== CCT5 (T-complex protein 1 subunit epsilon), Felis catus ==

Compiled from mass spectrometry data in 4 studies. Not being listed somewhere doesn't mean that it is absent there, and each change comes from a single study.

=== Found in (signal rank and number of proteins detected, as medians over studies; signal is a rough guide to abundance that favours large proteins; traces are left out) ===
* renal cortex — #85 of 2600 (1 study)
* renal medulla — #110 of 2400 (1 study)
* oocytes — #260 of 3200 (1 study)
* brain — #180 of 1300 (1 study)
* skeletal muscle — #1300 of 2100 (1 study)